Title: Xenopus laevis ruvbl1.L (RuvB-like helicase)

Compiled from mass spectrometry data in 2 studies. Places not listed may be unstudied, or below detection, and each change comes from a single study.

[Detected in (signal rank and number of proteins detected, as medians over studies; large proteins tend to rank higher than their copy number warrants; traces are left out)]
- oocytes	no. 1900 of 5100 (1 study)

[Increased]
- Xenopus laevis A6-MCI kidney epithelial cells (inducible Multicilin) | dexamethasone (48 h) vs not induced | 2-fold (n=3)
- Xenopus laevis A6-MCI kidney epithelial cells (inducible Multicilin) | dexamethasone (72 h) vs not induced | 2.2-fold (n=3)